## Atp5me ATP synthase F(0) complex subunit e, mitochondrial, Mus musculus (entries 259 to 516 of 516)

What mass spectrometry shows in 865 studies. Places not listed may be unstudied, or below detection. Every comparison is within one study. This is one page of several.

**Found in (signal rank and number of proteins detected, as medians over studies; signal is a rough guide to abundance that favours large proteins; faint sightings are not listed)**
* hematopoietic stem cells | #740 of 1500 (3 studies, 240 to 750)
* 2-cell embryo | #820 of 1800 (2 studies, 630 to 1000)
* NIH-3T3 cells | #1300 of 4900 (7 studies, 510 to 2000)
* back skin dermis | #840 of 1900 (1 study)
* 1-cell embryo | #870 of 2000 (2 studies, 670 to 1100)
* natural killer cells | #1300 of 4600 (2 studies, 150 to 2500)
* kidney glomerulus | #1800 of 8800 (1 study)
* preosteoclasts | #1500 of 5600 (1 study)
* head | #1500 of 5800 (1 study)
* cultured hippocampal neurons | #1300 of 4400 (1 study)
* type II pneumocytes | #820 of 1600 (1 study)
* intestinal crypt (Paneth cell-enriched) | #640 of 1000 (1 study)
* cardiac endothelial cells | #950 of 2100 (1 study)
* hippocampal graft (Homo sapiens with Mus musculus) | #1800 of 7600 (1 study)
* Ba/F3 cells | #1400 of 4300 (2 studies, 1100 to 1600)
* kidney (Mus musculus with Mouse kidney parvovirus) | #970 of 2100 (1 study)
* muscle satellite cells | #1100 of 2700 (1 study)
* ileum | #850 of 1600 (3 studies, 370 to 930)
* T cells | #1500 of 5100 (4 studies, 650 to 3100)
* gastruloids | #1600 of 5000 (1 study)
* urine | #1000 of 2000 (1 study)
* pericytes | #1600 of 5000 (1 study)
* cancer-associated fibroblasts | #1700 of 5500 (1 study)
* hippocampal slice culture | #960 of 1800 (1 study)
* Th17 cells | #1500 of 4600 (2 studies, 720 to 2400)
* T-cell blasts | #1500 of 4100 (1 study)
* mIMCD-3 cells | #1600 of 5100 (2 studies, 1200 to 2100)
* NCU10K cells | #1400 of 3600 (1 study)
* metaphase II oocytes | #960 of 1600 (1 study)
* IMG microglial cells | #2100 of 7700 (2 studies, 1600 to 2600)
* lung neutrophils | #1500 of 3800 (1 study)
* reticulocytes | #1100 of 2000 (1 study)
* iKras PDAC cells | #1800 of 5100 (1 study)
* CLU177 cells | #1700 of 4100 (1 study)
* paw skin | #2300 of 6900 (2 studies, 2000 to 2500)
* saliva | #1400 of 2700 (1 study)
* thoracic aorta | #2500 of 7900 (1 study)
* spinal cord neural stem cells | #2000 of 5400 (1 study)
* monocytic MDSCs | #1200 of 1900 (1 study)
* round spermatids | #2200 of 6100 (2 studies, 600 to 3900)
* spleen T cells | #1700 of 3300 (1 study)
* C2C12 cells | #2200 of 6100 (2 studies, 570 to 3900)
* lung tumor | #2000 of 5000 (2 studies, 1300 to 2800)
* pulmonary artery smooth muscle cells | #1400 of 2200 (1 study)
* Pfa1 embryonic fibroblasts | #1300 of 1900 (1 study)
* lung fibroblasts | #2500 of 7100 (1 study)
* kidney medullary cells | #2000 of 4200 (1 study)
* CT26 cells | #1400 of 2100 (1 study)
* mini-oocytes | #2500 of 6000 (1 study)
* cortical neurons (Mus musculus with West Nile virus) | #2200 of 4800 (1 study)
* blood myeloid cells | #2500 of 6000 (1 study)
* induced regulatory T cells | #2000 of 3800 (1 study)
* mammary xenograft tumor (Homo sapiens with Mus musculus) | #3100 of 8100 (1 study)
* liver sinusoidal endothelial cells | #2900 of 6500 (1 study)
* AML cells | #2700 of 5600 (1 study)
* LLC cells | #2700 of 5500 (1 study)
* synovial fluid cells | #2100 of 3100 (1 study)
* B16 cells | #2900 of 5600 (1 study)
* spermatogonia | #3100 of 5900 (2 studies, 1800 to 4400)
* retinal progenitor cells | #2700 of 4700 (1 study)
* lymph node T cells | #3500 of 7000 (1 study)
* lineage-negative bone marrow cells | #2700 of 4000 (1 study)
* midbrain | #3000 of 5100 (1 study)
* neocortex | #3000 of 5100 (1 study)
* B16-F10 cells | #3800 of 7400 (1 study)
* MH22a cells | #3700 of 6300 (1 study)
* podocytes | #3500 of 5500 (2 studies, 2100 to 5000)
* cortical astrocytes | #4000 of 6500 (1 study)
* NSC-34 cells | #4000 of 6300 (1 study)
* embryo head | #4500 of 7400 (1 study)
* spermatocytes | #4600 of 7000 (1 study)
* N9 microglia | #4300 of 6300 (1 study)

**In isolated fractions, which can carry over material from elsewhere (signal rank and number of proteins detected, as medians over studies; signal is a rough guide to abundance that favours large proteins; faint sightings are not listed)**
* heart, membranes | #62 of 3800 (2 studies, 34 to 91)
* pancreas, peptide fraction (molecular weight cut-off filtrate) | #30 of 510 (1 study)
* inferior colliculus, synaptosome-enriched P2 fraction | #94 of 4700 (1 study)
* hippocampus, autophagic vesicles | #77 of 1800 (1 study)
* heart, mitochondria | #55 of 890 (15 studies, middle half 26 to 61)
* GT1-7 cells, mitochondria | #110 of 3400 (1 study)
* liver, membranes | #120 of 3500 (1 study)
* skeletal muscle, soluble fraction | #130 of 3100 (1 study)
* GT1-7 cells, light organelle pellet | #140 of 3500 (1 study)
* brain, mitochondria | #120 of 2400 (3 studies, 32 to 260)
* brain, mitochondrial-derived vesicles | #46 of 330 (1 study)
* bone marrow, membranes | #250 of 8500 (1 study)
* hippocampus, synaptosomes | #150 of 3100 (5 studies, 43 to 390)
* small intestinal epithelial cells, membranes | #220 of 6400 (1 study)
* striatum, synaptic membranes | #140 of 2700 (2 studies, 24 to 260)
* heart, amyloid fibrils | #52 of 310 (1 study)
* heart, integral membranes | #98 of 1100 (1 study)
* brain, membranes | #150 of 2300 (2 studies, 73 to 220)
* cerebral cortex, synaptosomes | #280 of 8100 (1 study)
* cortical neuron soma, soma | #260 of 5800 (1 study)
* brain, peptide fraction (molecular weight cut-off filtrate) | #88 of 630 (1 study)
* prefrontal cortex, synaptic membranes | #200 of 3100 (1 study)
* skeletal muscle, mitochondria | #95 of 680 (2 studies, 63 to 130)
* cerebral cortex, synaptoneurosomes | #180 of 2300 (1 study)
* striatum, synaptic mitochondria | #120 of 1000 (1 study)
* mesothelial cells, membranes | #290 of 6000 (1 study)
* retina, membranes | #210 of 2600 (2 studies, 92 to 340)
* stem cells, chromatin | #290 of 4300 (1 study)
* kidney tubular epithelial cells, mitochondria | #170 of 1400 (1 study)
* intestinal organoids, mitochondria | #240 of 2700 (1 study)
* brown adipocytes, mitochondria | #260 of 3200 (1 study)
* striatum, synaptosomes | #320 of 4300 (2 studies, 79 to 560)
* cerebellar neurons, axons | #170 of 1100 (1 study)
* frontal cortex, synaptosomes | #270 of 3000 (1 study)
* kidney, mitochondria | #170 of 1100 (2 studies, 94 to 240)
* liver, cytoplasm | #420 of 6600 (1 study)
* Neuro-2a cells, soluble fraction | #190 of 1300 (1 study)
* brain, synaptosomes | #240 of 1800 (1 study)
* tail tendon, soluble fraction | #300 of 2600 (1 study)
* hippocampus, P2 membrane fraction | #320 of 2900 (1 study)
* liver, mitochondria | #240 of 1500 (8 studies, middle half 110 to 260)
* skeletal muscle, myofibrillar fraction | #200 of 1100 (1 study)
* kidney, nuclear extract | #520 of 7200 (1 study)
* hepatic stellate cells, membranes | #390 of 3900 (1 study)
* pancreas, soluble fraction | #400 of 4000 (1 study)
* brain, extracellular vesicles | #230 of 1300 (3 studies, 220 to 730)
* cerebral cortex, synaptic membranes | #220 of 1100 (1 study)
* gonadal white adipocytes, culture medium | #560 of 6900 (1 study)
* gastrocnemius muscle, soluble fraction | #440 of 4300 (1 study)
* synaptosomes | #330 of 2300 (2 studies, 180 to 480)
* primary hepatocytes, insoluble fraction | #330 of 2200 (1 study)
* skeletal muscle, insoluble fraction | #300 of 1800 (1 study)
* brain microvessels, microvascular fragments | #680 of 9100 (1 study)
* embryonic stem cells, nucleus | #610 of 6700 (1 study)
* brain, myelin | #310 of 1600 (1 study)
* heart, decellularized extracellular matrix | #400 of 2600 (1 study)
* brown adipose tissue, mitochondria | #260 of 1100 (4 studies, 170 to 280)
* liver, nuclear extract | #660 of 6500 (1 study)
* splenic dendritic cells, intracellular compartment | #350 of 1500 (1 study)
* sciatic nerve, myelin | #290 of 1000 (1 study)
* cortical neurons, axons | #330 of 1100 (1 study)
* heart left ventricle, soluble fraction | #810 of 5500 (1 study)
* neocortex, polysomes | #490 of 2000 (1 study)
* cerebral cortex, synaptic fraction | #470 of 1700 (1 study)
* RAW264.7 cells, phagosomes | #620 of 2800 (1 study)
* brain, synaptic vesicles | #680 of 3100 (1 study)
* embryonic fibroblasts, membranes | #780 of 3700 (1 study)
* brain, nucleus | #720 of 3100 (1 study)
* cortical neuron neurites, neurites | #890 of 4500 (1 study)
* spinal cord, insoluble fraction | #820 of 3800 (1 study)
* primary hepatocytes, culture medium | #730 of 2900 (1 study)
* brain and spinal cord, myelin | #930 of 4400 (1 study)
* embryonic stem cells, nuclear extract | #980 of 3800 (1 study)
* cerebral cortex, cytosol | #1600 of 8200 (1 study)
* lung, nuclear extract | #1900 of 7400 (1 study)

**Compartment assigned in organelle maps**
* mitochondrion | cortical neurons, liver, E14TG2a cells, RAW264.7 cells

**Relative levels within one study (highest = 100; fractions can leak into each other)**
* heart mitochondria 100, liver mitochondria 48, kidney mitochondria 38, brown adipose tissue mitochondria 11
* left ventricle 100, right ventricle 79, left atrium 28, right atrium 26
* heart 100, skeletal muscle 65, kidney 62, cerebellum 49, down to spleen 24
* kidney 100, lung 82, thymus 10, spleen 8
* BV-2 cells 100, microglia 77, cultured microglia 30
* heart 100, skeletal muscle 43, brain 24, kidney 20, down to bone marrow 3
* dorsal spinal cord 100, sciatic nerve 45, dorsal root ganglion 42, paw skin 6
* fractions of 4T1 cells: 2800 g pellet 100, blebbisomes 79, motile vesicles 44, large extracellular vesicles 16, down to small extracellular vesicles 1

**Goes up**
* anti-CD40 + IL-4 (40 h) vs naive [B cells purified from lymph nodes of adult C57BL/6 mice]: 2× (n=3)
* anti-IgM (40 h) vs naive [B cells purified from lymph nodes of adult C57BL/6 mice]: 1.8× (n=3)
* anti-IgM + anti-CD40 (40 h) vs naive [B cells purified from lymph nodes of adult C57BL/6 mice]: 1.8× (n=3)
* anti-IgM + anti-CD40 + IL-4 (40 h) vs naive [B cells purified from lymph nodes of adult C57BL/6 mice]: 1.9× (n=3)
* anti-IgM + IL-4 (40 h) vs naive [B cells purified from lymph nodes of adult C57BL/6 mice]: 2× (n=3)
* Compound 27 Elovl1 inhibitor (7 days) vs vehicle [membrane fraction of bone marrow cells from INR leukemic mice co-cultured with bone marrow endothelial cells]: 1.7× (n=3)
* 4 weeks vs 1 week of age [brain of C57BL/6J mice]: 2.6× (n=9)
* Zbed6 knockout vs wild type [C2C12 mouse myoblast cells]: 1.6×
* Ant2 knockout vs wild type [CD8 T cells from spleen of mice]: 1.6× (n=5)
* neonatal vs normal-hearing adult [cochleae of male BALB/c mice vs cochleae of adult male BALB/c mice]: 10× (n=3)
* DSS colitis day 10 vs healthy [decellularized extracellular matrix of colon from mice]: 2.2× (n=5)
* CYLD-deficient vs wild-type, day 3 of reprogramming [mouse embryonic fibroblasts and early iPSC colonies during reprogramming with Yamanaka factors]: 1.9× (n=3)
* CYLD-deficient vs wild-type, day 4 of reprogramming [mouse embryonic fibroblasts and early iPSC colonies during reprogramming with Yamanaka factors]: 2× (n=3)
* voluntary wheel running vs sedentary, male mice at ZT4 [gastrocnemius muscle of young mice]: 1.6× (n=3)
* COX10 knockout vs wild type [gastrocnemius muscle of adult male mice]: 1.8× (n=3)
* differentiated enterocyte-like state (Wnt inhibition with IWP-2) vs crypt-like state (Wnt stimulation with CHIR99021) [mini-gut organoids grown from mouse Lgr5+ intestinal stem cells in Matrigel]: 1.6× (n=3)
* differentiated (Wnt inhibition, IWP-2) vs crypt-like (Wnt stimulation, CHIR99021) [mini-gut organoids grown in Matrigel from mouse Lgr5+ intestinal stem cells]: 1.5× (n=3)
* 4 weeks vs 1 week of age [kidney of C57BL/6J mice]: 2.8× (n=10)
* NPLC0393 vs no NPLC0393, both with CCl4 [liver of male C57BL/6 mice]: 1.8× (n=3)
* IgE and IL-4 vs untreated [cultured primary mouse mast cells]: 1.5× (n=4)
* E15.5 vs E14 [neocortex lysate of CD-1 mice]: 1.8× (n=3)
* valinomycin with oleic acid vs valinomycin alone [mouse NIH-3T3 fibroblasts]: 2.8× (n=3)
* 24 h 2D culture of primary hepatocytes vs whole liver [primary hepatocytes isolated from liver of adult male C57BL/6NTac mice and 2D-cultured vs liver of adult male C57BL/6NTac mice]: 1.7× (n=8)
* old vs young [back skin of mice]: 1.4× (n=4)
* fluvastatin pre-treatment vs none, both LPS + IL-4 in cholesterol-free medium [splenic B cells from adult C57BL/6J mice]: 1.6× (n=4)
* cold (5 °C) vs thermoneutral (30 °C), 3 weeks [subcutaneous white adipose tissue of male C57BL/6J mice]: 1.7× (n=5)
* smooth muscle-specific LRP1 knockout vs wild type [superior mesenteric artery of 14-week-old mice]: 3.3× (n=4)
* proximal tubule megalin deletion vs Cre-negative control, before cardiac arrest and CPR [24 h urine collections from adult LRP2(fl/fl);apoE-Cre mice]: 5.2× (n=2)

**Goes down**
* Lactobacillus reuteri lysate vs untreated, day 8 of differentiation [3T3-L1 adipocytes differentiated in culture]: 1.8× (n=4)
* Myc knockout vs control [splenic follicular B cells from mice, sorted and activated in culture with anti-IgM and IL-4 for 24 h]: 1.7× (n=3)
* methyl beta-cyclodextrin (6 h) vs vehicle [membrane fraction of bone marrow cells from INR leukemic mice cultured ex vivo]: 1.5× (n=3)
* FOXK1 overexpression vs empty vector, both activated with CD3/CD28 for 48 h [primary CD4+ T cells from mice transduced with a Foxk1 vector vs primary CD4+ T cells from mice transduced with an empty vector]: 1.6× (n=4)
* CD3/CD28 stimulation for 48 h vs not stimulated, Foxk1 knockout [CD8+ T cells from wild-type mice]: 3.2× (n=4)
* wild-type C. rodentium-attached cells (6 dpi) vs uninfected [EpCAM+ colonic epithelial cells sorted from distal colon of C57BL/6 mice]: 1.4× (n=3)
* CRM12 C. rodentium-attached cells (6 dpi) vs uninfected [EpCAM+ colonic epithelial cells sorted from distal colon of C57BL/6 mice]: 1.4× (n=3)
* ZNG1 mutant vs wild type, both with Beng50 [cultured mouse cells with mutant ZNG1 vs cultured mouse cells with wild-type ZNG1]: 1.6× (n=4)
* Usp30 knockout vs wild type, IL-2 maintained [in vitro activated cytotoxic T lymphocytes from mouse, maintained in IL-2]: 5.3× (n=4)
* Usp30 knockout vs wild type, both restimulated with anti-CD3 for 4.5 h [in vitro activated cytotoxic T lymphocytes from mouse, maintained in IL-2]: 5× (n=4)
* Usp30 knockout vs wild type, both restimulated with anti-CD3 for 4.5 h plus cycloheximide [in vitro activated cytotoxic T lymphocytes from mouse, maintained in IL-2]: 6.2× (n=4)
* day 3 vs day 0 of reprogramming, wild-type [mouse embryonic fibroblasts and early iPSC colonies during reprogramming with Yamanaka factors]: 1.8× (n=3)
* RAPIDASH eluate vs sucrose cushion pellet [ribosome-associated proteins enriched by RAPIDASH from mouse E14 embryonic stem cells vs ribosome-containing sucrose cushion pellet from mouse E14 embryonic stem cells]: 1.7× (n=3)
* 8 weeks high-fat diet vs 8 weeks regular chow [epididymal visceral white adipose tissue of mice]: 5.1× (n=5)
* Ssbp1 knockout vs control [ultrapure mitochondria isolated from hearts of 17-week-old mice]: 1.4× (n=5)
* heterozygous Chchd10 mutant knock-in vs wild type [heart tissue of mice]: 2.3× (n=4)
* Polrmt knockout vs control [Percoll-purified mitochondria from hearts of mice]: 1.7× (n=9)
* Tfam knockout vs control [Percoll-purified mitochondria from hearts of mice]: 1.6× (n=2)
* Mterf4 knockout vs control [Percoll-purified mitochondria from hearts of mice]: 2.5× (n=4)
* Lrpprc knockout vs control [Percoll-purified mitochondria from hearts of mice]: 1.9× (n=3)
* Lrpprc knockout vs control at 7 weeks of age [Percoll-purified mitochondria from hearts of mice]: 1.7× (n=4)
* Barth syndrome model vs wild type, both given solvent [heart tissue of mice]: 1.7× (n=3)
* Rbm20 P635L knock-in vs wild type [NP-40 soluble fraction of left ventricles of 14-17 week old mice]: 1.6× (n=6)
* Rbm20 R636Q knock-in vs wild type [NP-40 soluble fraction of left ventricles of 14-17 week old mice]: 2.1× (n=6)
* Pam3CSK4 priming then transfected Kdo2-lipid A vs untreated [immortalized bone-marrow-derived macrophages from mice]: 2.7× (n=3)
* high-fat diet-induced obesity vs chow-fed control [inguinal white adipose tissue of adult male C57BL/6J mice]: 1.6× (n=5)
* unilateral ureteral obstruction vs sham operation [kidney of adult mice]: 3.3× (n=5)
* postnatal day 30 vs postnatal day 1, wild type [whole lenses of postnatal day 30 C57BL/6J mice vs whole lenses of postnatal day 1 C57BL/6J mice]: 2× (n=3)
* DEN-induced tumor vs nontumor tissue of DEN-treated mice [mitochondria isolated from liver of adult C3H/HeJ mice]: 1.7× (n=9)
* CCl4 vs olive oil control [liver of male C57BL/6 mice]: 1.7× (n=3)
* advanced NASH (fibrotic) vs normal [liver of mice]: 1.7× (n=8)
* liver-specific Lonp1 knockout vs wild type [liver of mice]: 1.5× (n=3)
* hepatocyte-specific Atg7 knockout vs control [cytoplasmic fraction of livers from 3-month-old C57BL/6 mice]: 1.9×
* hepatocyte Atg7 knockout with p62 S351A vs control [cytoplasmic fraction of livers from 3-month-old C57BL/6 mice]: 1.9×
* lean-mouse adipocyte EVs (SEC) vs vehicle [SILAC heavy-labelled mouse MIN6 insulinoma cells]: 2× (n=4)
* lean-mouse adipocyte EVs (ultracentrifugation) vs vehicle [SILAC heavy-labelled mouse MIN6 insulinoma cells]: 2.4× (n=4)
* obese-mouse adipocyte EVs (ultracentrifugation) vs vehicle [SILAC heavy-labelled mouse MIN6 insulinoma cells]: 1.9× (n=4)
* 4F mini-oocytes (day 21) vs in vivo fully grown oocytes [oocyte-like cells (mini-oocytes) induced in culture from mouse embryonic stem cells vs fully grown oocytes collected from ovaries of mice]: 4.4× (n=3)
* 8F mini-oocytes (day 21) vs in vivo fully grown oocytes [oocyte-like cells (mini-oocytes) induced in culture from mouse embryonic stem cells vs fully grown oocytes collected from ovaries of mice]: 5.1× (n=3)
* monocytic MDSC vs TAM [purified monocytic myeloid-derived suppressor cells differentiated ex vivo from bone marrow of C57BL/6 mice vs ex vivo differentiated bone marrow-derived myeloid cells of C57BL/6 mice cultured in B16F0-MCSF conditioned medium]: 2.5× (n=3)
* valinomycin vs vehicle [mouse NIH-3T3 fibroblasts]: 6.5× (n=3)
* Pkp2 conditional knockout vs control [right ventricle of mice]: 1.6× (n=5)
* low-pain neuromas vs uninjured intact nerves [sciatic nerve tissue of adult mice]: 1.4× (n=6)
* high-pain neuromas vs uninjured intact nerves [sciatic nerve tissue of adult mice]: 1.5× (n=6)
* early diplotene vs late pachytene spermatocytes [sorted male germ cells from mouse testis]: 2.2× (n=3)

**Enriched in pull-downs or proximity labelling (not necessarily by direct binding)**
* doxycycline-induced V2 complementation vs no doxycycline [BiCAP GFP-trap pull-downs of FAM134B1-Venus fragment complexes from C2C12 myotubes]: 4.2× (n=4)
* FAM134B1/FAM134B2 complex pull-down vs uninduced control [BiCAP GFP-trap pull-downs of FAM134B1-Venus fragment complexes from C2C12 myotubes]: 4.8× (n=4)
* light irradiation (100 mA) vs no light [biotin-labeled proteins enriched from mouse cerebellum after in vivo photo-proximity labeling with GRID2 nanobody Nb381-DBF and labeling reagent 2]: 2.1× (n=2)
* TUBA4A pull-down vs GFP alone [affinity pull-downs from cultured mouse cells]: 2.9× (n=8)
* HA-mGBP2 pull-down vs empty vector pull-down, both infected with Toxoplasma gondii ME49 for 2 h [anti-HA pull-downs from IFN-γ-stimulated mGBP2-knockout mouse embryonic fibroblasts]: 2.6× (n=5)
* FLAG knock-in pull-down vs control pull-down [anti-FLAG pull-downs from testis of adult mice]: quantified only in FLAG knock-in (n=2)

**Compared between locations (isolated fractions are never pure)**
* MoVes vs small EVs [extracellular vesicles from mouse 4T1 breast cancer cells]: 32× higher (n=3)
* MoVes vs large EVs [extracellular vesicles from mouse 4T1 breast cancer cells]: 2.4× higher (n=3)
* MDVs vs parental mitochondria, PINK1 wild-type [Mus musculus brain]: 2.2× higher (n=3)
* MDVs vs parental mitochondria, PINK1 knockout [Mus musculus brain]: 2.4× higher (n=3)
* dorsal spinal cord vs dorsal root ganglia [Mus musculus]: 2.3× higher (n=6)
* heart vs brown adipose tissue [Mus musculus mitochondria]: 10× higher (n=5)
* kidney vs brain [Mus musculus]: 1.3× higher (n=2)
* kidney vs liver, ZT7 [Mus musculus nuclear extract]: 3.2× higher (n=3)
* left atrium vs left ventricle [heart tissue of mice]: 3.6× lower (n=3)
* liver vs heart [Mus musculus mitochondria]: 2.1× lower (n=5)
* liver vs kidney [Mus musculus]: 1.3× lower (n=4)
* lung vs liver, ZT10 [Mus musculus nuclear extract]: 3× lower (n=3)
* nucleus vs whole cell input [mouse neural stem cells]: 1.6× lower (n=4)
* pDC vs cDC1 [Mus musculus]: 1.7× lower (n=4)
* pDC vs cDC2 [Mus musculus]: 3× higher (n=4)
* outer nuclear layer vs photoreceptor segments, in control mice [Mus musculus]: 5.2× lower (n=6)
* right atrium vs right ventricle [heart tissue of mice]: 3× lower (n=3)
* type IIb vs type I fibers [myosin-heavy-chain-immunolabeled, laser-microdissected skeletal muscle fibers from soleus and tibialis anterior of wild-type mice]: 1.6× lower (n=15)
* type IIx vs type IIb fibers [myosin-heavy-chain-immunolabeled, laser-microdissected skeletal muscle fibers from soleus and tibialis anterior of wild-type mice]: 1.7× higher (n=13)
* epithelial cell-enriched fraction vs whole jejunum tissue [Mus musculus]: 1.9× higher (n=9)
* TIS vs parental cell lysate [Mus musculus T-cell blasts]: quantified only in CD4 T cells (n=3)
* exosomes vs parental cell lysate [Mus musculus T-cell blasts]: quantified only in CD8 T cells (n=3)

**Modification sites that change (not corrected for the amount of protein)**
* S31 phosphorylation (Q06185): 32 °C vs 37 °C, both in 350 mOsm/l medium [quiescent primary lung fibroblasts from mice, grown to confluence in culture]: 2.7× higher (n=2)